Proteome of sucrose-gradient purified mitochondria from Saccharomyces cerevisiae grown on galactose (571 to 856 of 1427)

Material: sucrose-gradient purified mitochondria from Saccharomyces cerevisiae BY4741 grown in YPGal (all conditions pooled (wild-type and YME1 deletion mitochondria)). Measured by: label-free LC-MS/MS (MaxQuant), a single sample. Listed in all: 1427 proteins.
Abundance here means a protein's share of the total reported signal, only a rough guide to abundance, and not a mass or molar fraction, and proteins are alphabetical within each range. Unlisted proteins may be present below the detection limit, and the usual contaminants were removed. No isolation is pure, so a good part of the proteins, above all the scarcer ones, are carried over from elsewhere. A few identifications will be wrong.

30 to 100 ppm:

| Symbol | Accession | Protein name | Usual location |
| --- | --- | --- | --- |
| AIM11 | P87275 | Altered inheritance of mitochondria protein 11 | membrane |
| AIM22 | P47051 | Putative lipoate-protein ligase A |  |
| AIM23 | P47015 | Altered inheritance of mitochondria protein 23, mitochondrial | mitochondrion |
| AIM32 | Q04689 | Altered inheritance of mitochondria protein 32 |  |
| AIM34 | Q03673 | Altered inheritance of mitochondria protein 34, mitochondrial | mitochondrion |
| APE1 | P14904 | Vacuolar aminopeptidase 1 | vacuole |
| ARG2 | P40360 | Amino-acid acetyltransferase, mitochondrial | mitochondrion |
| ARG8 | P18544 | Acetylornithine aminotransferase, mitochondrial | mitochondrion |
| ASC1 | P38011 | Small ribosomal subunit protein RACK1 | cytoplasm |
| ATP19 | P81451 | ATP synthase subunit K, mitochondrial | mitochondrion |
| ATP23 | P53722 | Mitochondrial inner membrane protease ATP23 | mitochondrion |
| BIO2 | P32451 | Biotin synthase, mitochondrial | mitochondrion |
| BOL3 | P39724 | BolA-like protein 3 | mitochondrion |
| CAT2 | P32796 | Carnitine O-acetyltransferase, mitochondrial | mitochondrion and peroxisome |
| CBS2 | P14905 | Cytochrome B translational activator CBS2 | mitochondrion |
| CDC9 | P04819 | DNA ligase 1 | mitochondrion and nucleus |
| COA6 | Q3E846 | Cytochrome c oxidase assembly factor 6 | cytoplasm and nucleus |
| COQ3 | P27680 | Ubiquinone biosynthesis O-methyltransferase, mitochondrial | mitochondrion |
| COX16 | P47081 | Cytochrome c oxidase assembly protein COX16, mitochondrial | mitochondrion |
| COX7 | P10174 | Cytochrome c oxidase subunit 7, mitochondrial | mitochondrion |
| COX8 | P04039 | Cytochrome c oxidase subunit 8, mitochondrial | mitochondrion |
| DED1 | P06634 | ATP-dependent RNA helicase DED1 | cytoplasm |
| DPL1 | Q05567 | Sphingosine-1-phosphate lyase | endoplasmic reticulum |
| DSS1 | P39112 | Exoribonuclease II, mitochondrial | mitochondrion |
| EMP24 | P32803 | Endosomal protein P24B | endoplasmic reticulum and Golgi |
| ENA1/ENA2/ENA5 | P13587 | Sodium/potassium exporting P-type ATPase 1 | cell membrane |
| ERG2 | P32352 | C-8 sterol isomerase ERG2 | endoplasmic reticulum |
| ERG26 | P53199 | Sterol-4-alpha-carboxylate 3-dehydrogenase ERG26, decarboxylating | endoplasmic reticulum |
| ERG4 | P25340 | Delta(24(24(1)))-sterol reductase ERG4 | endoplasmic reticulum |
| ERG5 | P54781 | C-22 sterol desaturase ERG5 | endoplasmic reticulum |
| ERP1 | Q05359 | Protein ERP1 | endoplasmic reticulum |
| ERV1 | P27882 | Mitochondrial FAD-linked sulfhydryl oxidase ERV1 | mitochondrion |
| ERV25 | P54837 | Endoplasmic reticulum vesicle protein 25 | endoplasmic reticulum and Golgi |
| FMP30 | Q02883 | N-acyl-phosphatidylethanolamine-hydrolyzing phospholipase D, mitochondrial | mitochondrion |
| FMP46 | P36141 | Putative redox protein FMP46, mitochondrial | mitochondrion |
| FOL1 | P53848 | Folic acid synthesis protein FOL1 | mitochondrion |
| FPR1 | P20081 | FK506-binding protein 1 | cytoplasm and mitochondrion |
| GAS3 | Q03655 | Probable 1,3-beta-glucanosyltransferase GAS3 | secreted and cell wall |
| GEM1 | P39722 | Mitochondrial Rho GTPase 1 | mitochondrion |
| GEP3 | Q08622 | Genetic interactor of prohibitins 3, mitochondrial | mitochondrion |
| GEP4 | P38812 | Phosphatidylglycerophosphatase GEP4, mitochondrial | mitochondrion |
| GPA1 | P08539 | Guanine nucleotide-binding protein alpha-1 subunit | cell membrane and endosome membrane |
| GPT2 | P36148 | Glycerol-3-phosphate O-acyltransferase 2 | lipid droplet and endoplasmic reticulum |
| GPX2 | P38143 | Glutathione peroxidase-like peroxiredoxin 2 | cytoplasm and nucleus |
| GSP1/GSP2 | P32835 | GTP-binding nuclear protein GSP1/CNR1 | nucleus |
| HBN1 | Q96VH4 | Putative nitroreductase HBN1 | cytoplasm and nucleus |
| HEM25 | Q07534 | Mitochondrial glycine transporter | mitochondrion |
| HER2 | Q03557 | Glutamyl-tRNA(Gln) amidotransferase subunit A, mitochondrial | mitochondrion |
| HFA1 | P32874 | Acetyl-CoA carboxylase, mitochondrial | mitochondrion |
| HOM6 | P31116 | Homoserine dehydrogenase |  |
| HSC82 | P15108 | ATP-dependent molecular chaperone HSC82 | cytoplasm and mitochondrion |
| IFA38 | P38286 | Very-long-chain 3-oxoacyl-CoA reductase | endoplasmic reticulum |
| IML2 | P47031 | Inclusion body clearance protein IML2 | cytoplasm and nucleus |
| IMP2 | P46972 | Mitochondrial inner membrane protease subunit 2 | mitochondrion |
| INA22 | P40576 | Inner membrane assembly complex subunit 22 | mitochondrion |
| ISA2 | Q12425 | Iron-sulfur assembly protein 2 | mitochondrion |
| ISU1 | Q03020 | Iron sulfur cluster assembly protein 1, mitochondrial | mitochondrion |
| JAC1 | P53193 | J-type co-chaperone JAC1, mitochondrial | mitochondrion |
| LAP2 | Q10740 | Leucine aminopeptidase 2 | cytoplasm and nucleus |
| LCB1 | P25045 | Serine palmitoyltransferase 1 | cytoplasm and endoplasmic reticulum |
| LEU5 | P38702 | Mitochondrial carrier protein LEU5 | mitochondrion |
| MET7 | Q08645 | Folylpolyglutamate synthase | mitochondrion and cytoplasm |
| MEU1 | Q07938 | S-methyl-5'-thioadenosine phosphorylase | cytoplasm and nucleus |
| MIX23 | P38162 | Mitochondrial intermembrane space cysteine motif-containing protein MIX23 | mitochondrion |
| MMM1 | P41800 | Maintenance of mitochondrial morphology protein 1 | endoplasmic reticulum |
| MNE1 | P24720 | Protein MNE1 |  |
| MPC1 | P53157 | Mitochondrial pyruvate carrier 1 | mitochondrion |
| MRF1 | P30775 | Peptide chain release factor 1, mitochondrial | mitochondrion |
| MRM1 | P25270 | rRNA methyltransferase 1, mitochondrial | mitochondrion |
| MRP21 | P38175 | Small ribosomal subunit protein bS21m | mitochondrion |
| MRPL44 | P19956 | Large ribosomal subunit protein mL53 | mitochondrion |
| MRPS12 | P53732 | Small ribosomal subunit protein uS12m | mitochondrion |
| MRS3 | P10566 | Mitochondrial RNA-splicing protein MRS3 | mitochondrion |
| MSC1 | Q03104 | Meiotic sister chromatid recombination protein 1 |  |
| MSC7 | P38694 | Putative aldehyde dehydrogenase-like protein YHR039C | endoplasmic reticulum |
| MTC3 | P53077 | Maintenance of telomere capping protein 3, mitochondrial | mitochondrion |
| MTG1 | Q03151 | Mitochondrial GTPase 1 | mitochondrion |
| MTG2 | P38860 | GTPase MTG2, mitochondrial | mitochondrion |
| NCE102 | Q12207 | Non-classical export protein 2 | cell membrane |
| NIF3 | P53081 | NGG1-interacting factor 3 | mitochondrion |
| NIT3 | P49954 | Omega-amidase NIT3 |  |
| OLA1 | P38219 | Obg-like ATPase 1 | cytoplasm |
| OSH6 | Q02201 | Oxysterol-binding protein homolog 6 | cytoplasm and cell membrane |
| OST1 | P41543 | Dolichyl-diphosphooligosaccharide--protein glycosyltransferase subunit 1 | endoplasmic reticulum |
| OST3 | P48439 | Dolichyl-diphosphooligosaccharide--protein glycosyltransferase subunit 3 | endoplasmic reticulum |
| PCP1 | P53259 | Rhomboid protein 1, mitochondrial | mitochondrion |
| PEP4 | P07267 | Saccharopepsin | vacuole |
| PET122 | P10355 | Protein PET122, mitochondrial | mitochondrion |
| PET309 | P32522 | Mitochondrial COX1 translation regulator PET309 | mitochondrion |
| PET8 | P38921 | Putative mitochondrial carrier protein PET8 | mitochondrion |
| PHO86 | P46956 | Inorganic phosphate transporter PHO86 | membrane |
| PIS1 | P06197 | CDP-diacylglycerol--inositol 3-phosphatidyltransferase | microsome membrane and endoplasmic reticulum |
| PKP1 | P40530 | [Pyruvate dehydrogenase (acetyl-transferring)] kinase 1, mitochondrial | mitochondrion |
| PKP2 | P53170 | [Pyruvate dehydrogenase (acetyl-transferring)] kinase 2, mitochondrial | mitochondrion |
| PMT4 | P46971 | Dolichyl-phosphate-mannose--protein mannosyltransferase 4 | endoplasmic reticulum |
| PXP2 | P47148 | Peroxisomal protein 2 | peroxisome and cytoplasm |
| QRI7 | P43122 | tRNA N6-adenosine threonylcarbamoyltransferase, mitochondrial | mitochondrion |
| RPL10 | P41805 | Large ribosomal subunit protein uL16 | cytoplasm |
| RPL13B/RPL13A | P40212 | Large ribosomal subunit protein eL13B | cytoplasm |
| RPL27A/RPL27B | P0C2H6 | Large ribosomal subunit protein eL27A | cytoplasm |
| RPL28 | P02406 | Large ribosomal subunit protein uL15 | cytoplasm |
| RPL30 | P14120 | Large ribosomal subunit protein eL30 | cytoplasm |
| RPL32 | P38061 | Large ribosomal subunit protein eL32 | cytoplasm |
| RPS12 | P48589 | Small ribosomal subunit protein eS12 | cytoplasm |
| RPS14A/RPS14B | P06367 | Small ribosomal subunit protein uS11A | cytoplasm and nucleus |
| RPS15 | Q01855 | Small ribosomal subunit protein uS19 | cytoplasm |
| RPS17A/RPS17B | P02407 | Small ribosomal subunit protein eS17A | cytoplasm |
| RPS2 | P25443 | Small ribosomal subunit protein uS5 | cytoplasm and nucleus |
| RPS20 | P38701 | Small ribosomal subunit protein uS10 | cytoplasm |
| RPS25B/RPS25A | P0C0T4 | Small ribosomal subunit protein eS25B | cytoplasm |
| RPS7A | P26786 | Small ribosomal subunit protein eS7A | cytoplasm and nucleus |
| RRG7 | Q08774 | Required for respiratory growth protein 7, mitochondrial | mitochondrion |
| RSM27 | P53305 | Small ribosomal subunit protein mS33 | mitochondrion |
| RSP5 | P39940 | E3 ubiquitin-protein ligase RSP5 | cytoplasm and nucleus |
| RVB2 | Q12464 | RuvB-like protein 2 | nucleus and nucleoplasm |
| SDH5 | Q08230 | Succinate dehydrogenase assembly factor 2, mitochondrial | mitochondrion |
| SDH7 | Q04401 | Succinate dehydrogenase assembly factor 3, mitochondrial | mitochondrion |
| SEN54 | Q02825 | tRNA-splicing endonuclease subunit SEN54 | nucleus and endomembrane system |
| SEY1 | Q99287 | Protein SEY1 | endoplasmic reticulum |
| SOV1 | Q04748 | Protein SOV1, mitochondrial | mitochondrion |
| SSA1 | P10591 | Heat shock protein SSA1 | cytoplasm and secreted |
| SSA4 | P22202 | Heat shock protein SSA4 | cytoplasm |
| STE23 | Q06010 | A-factor-processing enzyme | membrane |
| STT3 | P39007 | Dolichyl-diphosphooligosaccharide--protein glycosyltransferase subunit STT3 | endoplasmic reticulum |
| STT4 | P37297 | Phosphatidylinositol 4-kinase STT4 |  |
| SUV3 | P32580 | ATP-dependent RNA helicase SUV3, mitochondrial | mitochondrion |
| SWS2 | P53937 | Small ribosomal subunit protein uS13m | mitochondrion |
| TGL2 | P54857 | Triacylglycerol lipase 2 | mitochondrion |
| TIM18 | Q08749 | Mitochondrial import inner membrane translocase subunit TIM18 | mitochondrion |
| TIM8 | P57744 | Mitochondrial import inner membrane translocase subunit TIM8 | mitochondrion |
| TOH1 | P46992 | Probable circularly permuted 1,3-beta-glucanase YJL171C | cell membrane |
| TSA1 | P34760 | Peroxiredoxin TSA1 | cytoplasm |
| VAC8 | P39968 | Vacuolar protein 8 | vacuole |
| VMA2 | P16140 | V-type proton ATPase subunit B | vacuole |
| VPS1 | P21576 | Vacuolar protein sorting-associated protein 1 | cytoplasm and cytoskeleton |
| YBR084C-A | YBR084C-A | RPL19A SGDID:S000002156, Chr II from 414753-414186,415261-415260, Genome Release 64-3-1, reverse complement, Verified ORF, Ribosomal 60S subunit protein L19A |  |
| YDJ1 | P25491 | Mitochondrial protein import protein MAS5 | cytoplasm and perinuclear region |
| YDL183C | P48569 | Uncharacterized protein YDL183C |  |
| YDL191W | YDL191W | RPL35A SGDID:S000002350, Chr IV from 117664-117666,118158-118517, Genome Release 64-3-1, Verified ORF, Ribosomal 60S subunit protein L35A |  |
| YDR286C | Q05530 | Glutaredoxin-like protein YDR286C |  |
| YDR418W | YDR418W | RPL12A SGDID:S000000780, Chr V from 53218-52721, Genome Release 64-3-1, reverse complement, Verified ORF, Ribosomal 60S subunit protein L12A |  |
| YHL018W | P38744 | Putative pterin-4-alpha-carbinolamine dehydratase |  |
| YIL069C | YIL069C |  |  |
| YIL077C | P40508 | PUP1 protein homolog | mitochondrion |
| YLF2 | P38746 | Obg-like ATPase homolog | mitochondrion |
| YLR283W | Q05867 | Uncharacterized protein YLR283W, mitochondrial | mitochondrion |
| YMR143W | YMR143W | RPS16A SGDID:S000004751, Chr XIII from 551928-551951,552496-552903, Genome Release 64-3-1, Verified ORF, Protein component of the small (40S) ribosomal subunit |  |
| YOL120C | YOL120C | RPL18A SGDID:S000005480, Chr XV from 93843-93395,94402-94291, Genome Release 64-3-1, reverse complement, Verified ORF, Ribosomal 60S subunit protein L18A |  |
| YOR020W-A | Q3E824 | Uncharacterized protein YOR020W-A | mitochondrion |
| YOR022C | Q12204 | Probable phospholipase YOR022C, mitochondrial | mitochondrion |
| YPT1 | P01123 | GTP-binding protein YPT1 | endoplasmic reticulum and Golgi |
| YPT7 | P32939 | Ypt/Rab-type GTPase YPT7 | late endosome and vacuole |
| ZIM17 | P42844 | Mitochondrial protein import protein ZIM17 | mitochondrion |

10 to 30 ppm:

| Gene | Accession | Protein | Usual location |
| --- | --- | --- | --- |
| AAC3 | P18238 | ADP,ATP carrier protein 3 | mitochondrion |
| ADH4 | P10127 | Alcohol dehydrogenase 4 | mitochondrion |
| ADK1 | P07170 | Adenylate kinase | cytoplasm and cytosol |
| AEP3 | Q12089 | ATPase expression protein 3 | mitochondrion |
| AI1 | P03875 | Putative COX1/OXI3 intron 1 protein | mitochondrion |
| AI2 | P03876 | Putative COX1/OXI3 intron 2 protein | mitochondrion |
| AIM19 | P40502 | Altered inheritance of mitochondria protein 19, mitochondrial | mitochondrion |
| APE4 | P38821 | Aspartyl aminopeptidase 4 | cytoplasm and vacuole |
| ARF1 | P11076 | ADP-ribosylation factor 1 | Golgi |
| BOL1 | Q3E793 | BolA-like protein 1 | mitochondrion |
| CBP1 | P07252 | Cytochrome B pre-mRNA-processing protein 1 | mitochondrion |
| CCE1 | Q03702 | Cruciform cutting endonuclease 1, mitochondrial | mitochondrion |
| CCS1 | P40202 | Superoxide dismutase 1 copper chaperone | cytoplasm and mitochondrion |
| CDC12 | P32468 | Cell division control protein 12 | membrane and bud neck |
| CHC1 | P22137 | Clathrin heavy chain | cytoplasmic vesicle membrane and membrane |
| CHO1 | P08456 | CDP-diacylglycerol--serine O-phosphatidyltransferase | microsome membrane and endoplasmic reticulum |
| CHO2 | P05374 | Phosphatidylethanolamine N-methyltransferase | endoplasmic reticulum |
| CIT3 | P43635 | Citrate synthase 3, mitochondrial | mitochondrion |
| CLD1 | P53264 | Cardiolipin-specific deacylase 1, mitochondrial | mitochondrion |
| COX10 | P21592 | Protoheme IX farnesyltransferase, mitochondrial | mitochondrion |
| COX12 | Q01519 | Cytochrome c oxidase subunit 12, mitochondrial | mitochondrion |
| COX18 | P53239 | Cytochrome c oxidase assembly protein COX18, mitochondrial | mitochondrion |
| CWH43 | P25618 | Protein CWH43 | cell membrane and endoplasmic reticulum |
| DFR1 | P07807 | Dihydrofolate reductase |  |
| ECM33 | P38248 | Cell wall protein ECM33 | cell membrane and secreted |
| EFR3 | Q03653 | Protein EFR3 |  |
| EMC2 | P47133 | ER membrane protein complex subunit 2 | endoplasmic reticulum |
| EMC4 | P53073 | ER membrane protein complex subunit 4 | endoplasmic reticulum |
| EMC5 | P40540 | ER membrane protein complex subunit 5 | endoplasmic reticulum |
| FAA3 | P39002 | Long-chain-fatty-acid--CoA ligase 3 | cell membrane |
| FAA4 | P47912 | Long-chain-fatty-acid--CoA ligase 4 | lipid droplet |
| FAU1 | P40099 | 5-formyltetrahydrofolate cyclo-ligase | mitochondrion |
| FMP33 | P46998 | Mitochondrial membrane protein FMP33 | mitochondrion |
| FRE1 | P32791 | Ferric/cupric reductase transmembrane component 1 | cell membrane |
| FYV4 | P38783 | Small ribosomal subunit protein mS41 | mitochondrion |
| GAS1 | P22146 | 1,3-beta-glucanosyltransferase GAS1 | cell membrane and secreted |
| GEP5 | Q12393 | Genetic interactor of prohibitin 5, mitochondrial | mitochondrion |
| GLO4 | Q12320 | Hydroxyacylglutathione hydrolase, mitochondrial | mitochondrion |
| GPD1 | Q00055 | Glycerol-3-phosphate dehydrogenase [NAD(+)] 1 | cytoplasm and peroxisome |
| GPI16 | P38875 | GPI transamidase component GPI16 | endoplasmic reticulum |
| GUF1 | P46943 | Translation factor GUF1, mitochondrial | mitochondrion |
| GVP36 | P40531 | Protein GVP36 | Golgi |
| HNT1 | Q04344 | Adenosine 5'-monophosphoramidase HNT1 |  |
| HNT2 | P49775 | Bis(5'-adenosyl)-triphosphatase | cytoplasm and nucleus |
| HYP2 | P23301 | Eukaryotic translation initiation factor 5A-1 | cytoplasm |
| IMP1 | P28627 | Mitochondrial inner membrane protease subunit 1 | mitochondrion |
| IRC19 | Q07843 | Increased recombination centers protein 19 |  |
| KES1 | P35844 | Oxysterol-binding protein homolog 4 | cytoplasm and Golgi |
| LCB2 | P40970 | Serine palmitoyltransferase 2 | cytoplasm and endoplasmic reticulum |
| MCK1 | P21965 | Protein kinase MCK1 |  |
| MDJ2 | P42834 | Mitochondrial DnaJ homolog 2 | mitochondrion |
| MDV1 | P47025 | Mitochondrial division protein 1 | mitochondrion |
| MME1 | Q03829 | Mitochondrial magnesium exporter 1 | mitochondrion |
| MRPL39 | P36533 | Large ribosomal subunit protein bL33m | mitochondrion |
| MRX10 | Q05648 | MIOREX complex component 10 | mitochondrion |
| MRX3 | P38172 | MIOREX complex component 3 | mitochondrion |
| MRX4 | Q12467 | MIOREX complex component 4 | mitochondrion |
| MSP1 | P28737 | Outer mitochondrial transmembrane helix translocase | mitochondrion and peroxisome |
| MSS1 | P32559 | tRNA modification GTPase MSS1, mitochondrial | mitochondrion |
| MSS18 | P08593 | Protein MSS18 | mitochondrion |
| NCE101 | Q02820 | Non-classical export protein 1 | membrane |
| NDE2 | Q07500 | External NADH-ubiquinone oxidoreductase 2, mitochondrial | mitochondrion |
| NVJ2 | Q06833 | Nucleus-vacuole junction protein 2 | endoplasmic reticulum and nucleus |
| OAR1 | P35731 | 3-oxoacyl-[acyl-carrier-protein] reductase | mitochondrion |
| ORT1 | Q12375 | Mitochondrial ornithine transporter 1 | mitochondrion |
| PBR1 | P53878 | Uncharacterized oxidoreductase YNL181W | endoplasmic reticulum |
| PCS60 | P38137 | Oxalate--CoA ligase | peroxisome |
| PET117 | Q02771 | Protein PET117, mitochondrial | mitochondrion |
| PET494 | P07390 | COX3 mRNA-specific translational activator PET494 | mitochondrion |
| PGI1 | P12709 | Glucose-6-phosphate isomerase | cytoplasm and cytosol |
| PGS1 | P25578 | CDP-diacylglycerol--glycerol-3-phosphate 3-phosphatidyltransferase | mitochondrion |
| PHO84 | P25297 | Inorganic phosphate transporter PHO84 | cell membrane and vacuole |
| POM33 | Q12164 | Pore membrane protein of 33 kDa | endoplasmic reticulum and nucleus |
| PSA1 | P41940 | Mannose-1-phosphate guanyltransferase | cytoplasm |
| PST2 | Q12335 | Protoplast secreted protein 2 | secreted |
| PTH1 | P38876 | Peptidyl-tRNA hydrolase | mitochondrion |
| RDI1 | Q12434 | Rho GDP-dissociation inhibitor | cytoplasm |
| REX2 | P54964 | Oligoribonuclease, mitochondrial | mitochondrion |
| RHO3 | Q00245 | GTP-binding protein RHO3 | cell membrane |
| RNR4 | P49723 | Ribonucleoside-diphosphate reductase small chain 2 | nucleus |
| RPL16B | P26785 | Large ribosomal subunit protein uL13B | cytoplasm |
| RPL31B/RPL31A | P0C2H9 | Large ribosomal subunit protein eL31B | cytoplasm |
| RPL36B/RPL36A | O14455 | Large ribosomal subunit protein eL36B | cytoplasm |
| RPL8B | P29453 | Large ribosomal subunit protein eL8B | cytoplasm |
| RPS10A/RPS10B | Q08745 | Small ribosomal subunit protein eS10A | cytoplasm |
| RPS19A/RPS19B | P07280 | Small ribosomal subunit protein eS19A | cytoplasm |
| RPS1B | P23248 | Small ribosomal subunit protein eS1B | cytoplasm |
| RSM19 | P53733 | Small ribosomal subunit protein uS19m | mitochondrion |
| RSN1 | Q03516 | Uncharacterized protein RSN1 | membrane |
| SAC6 | P32599 | Fimbrin |  |
| SCM4 | P32564 | Protein SCM4 | membrane |
| SEC11 | P15367 | Signal peptidase complex catalytic subunit SEC11 | endoplasmic reticulum |
| SEC23 | P15303 | Protein transport protein SEC23 | cytoplasmic vesicle and copii-coated vesicle membrane |
| SEC62 | P21825 | Translocation protein SEC62 | endoplasmic reticulum |
| SED4 | P25365 | Putative guanine nucleotide-exchange factor SED4 | endoplasmic reticulum and Golgi |
| SEN2 | P16658 | tRNA-splicing endonuclease subunit SEN2 | nucleus and endomembrane system |
| SEN34 | P39707 | tRNA-splicing endonuclease subunit SEN34 | nucleus and endomembrane system |
| SHE10 | P53075 | Outer spore wall assembly protein SHE10 | mitochondrion |
| SIS1 | P25294 | Protein SIS1 | cytoplasm and nucleus |
| SLM3 | Q12093 | Mitochondrial tRNA-specific 2-thiouridylase 1 | mitochondrion |
| SMM1 | P53720 | tRNA-dihydrouridine(20) synthase [NAD(P)+] | cytoplasm and nucleus |
| SPC2 | Q04969 | Signal peptidase complex subunit 2 | endoplasmic reticulum |
| SPC3 | Q12133 | Signal peptidase complex subunit 3 | endoplasmic reticulum |
| SSE1 | P32589 | Heat shock protein homolog SSE1 | cytoplasm |
| STF1 | P01098 | F(1)-ATPase inhibitor STF1, mitochondrial | mitochondrion |
| SUB2 | Q07478 | ATP-dependent RNA helicase SUB2 | nucleus |
| SUR2 | P38992 | Sphingolipid C4-hydroxylase SUR2 | endoplasmic reticulum |
| SWP1 | Q02795 | Dolichyl-diphosphooligosaccharide--protein glycosyltransferase subunit SWP1 | endoplasmic reticulum |
| TAL1 | P15019 | Transaldolase |  |
| TCB2 | P48231 | Tricalbin-2 | cell membrane and endoplasmic reticulum |
| TED1 | P40533 | Protein TED1 | endoplasmic reticulum |
| TEF4 | P36008 | Elongation factor 1-gamma 2 | cytoplasm |
| TIM9 | O74700 | Mitochondrial import inner membrane translocase subunit TIM9 | mitochondrion |
| TOM6 | P33448 | Mitochondrial import receptor subunit TOM6 | mitochondrion |
| TPI1 | P00942 | Triosephosphate isomerase |  |
| TRZ1 | P36159 | Ribonuclease Z | cytoplasm and nucleus |
| TSC10 | P38342 | 3-ketodihydrosphingosine reductase TSC10 | endoplasmic reticulum |
| TYS1 | P36421 | Tyrosine--tRNA ligase, cytoplasmic | cytoplasm and nucleus |
| UBX2 | Q04228 | UBX domain-containing protein 2 | endoplasmic reticulum |
| VMA13 | P41807 | V-type proton ATPase subunit H | vacuole |
| VMA9 | Q3E7B6 | V-type proton ATPase subunit e | vacuole |
| VTC2 | P43585 | Vacuolar transporter chaperone complex subunit 2 | vacuole and cytoplasm |
| XRN1 | P22147 | 5'-3' exoribonuclease 1 | cytoplasm and perinuclear region |
| YAH1 | Q12184 | Adrenodoxin homolog, mitochondrial | mitochondrion |
| YBL072C | YBL072C | RPS8B SGDID:S000000904, Chr V from 363100-363702, Genome Release 64-3-1, Verified ORF, Protein component of the small (40S) ribosomal subunit |  |
| YBL087C | YBL087C | RPL23B SGDID:S000000919, Chr V from 396769-396810,397282-397653, Genome Release 64-3-1, Verified ORF, Ribosomal 60S subunit protein L23B |  |
| YBR238C | P38330 | RNA-binding protein RMD9-like, mitochondrial | mitochondrion |
| YCF1 | P39109 | Metal resistance protein YCF1 | vacuole |
| YFH1 | Q07540 | Frataxin homolog, mitochondrial | mitochondrion |
| YFR045W | P43617 | Uncharacterized mitochondrial carrier YFR045W | mitochondrion |
| YGL041W-A | P0C5N3 | Uncharacterized protein YGL041W-A, mitochondrial | mitochondrion |
| YKL133C | P36066 | Protein MRG3-like | membrane |
| YNL208W | P40159 | Uncharacterized protein YNL208W | mitochondrion |